## Homo sapiens cDNA, FLJ92955, highly similar to Homo sapiens transportin-SR (TRN-SR), mRNA (B2R6H7)

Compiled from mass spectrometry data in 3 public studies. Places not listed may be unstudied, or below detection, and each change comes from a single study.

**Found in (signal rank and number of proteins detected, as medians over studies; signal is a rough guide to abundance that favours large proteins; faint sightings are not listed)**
T2 cells | rank 1400 of 4700 (1 study)
gingival fibroblasts (Homo sapiens with Human alphaherpesvirus 1) | rank 2000 of 5200 (1 study)
craniopharyngioma | rank 3400 of 5300 (1 study)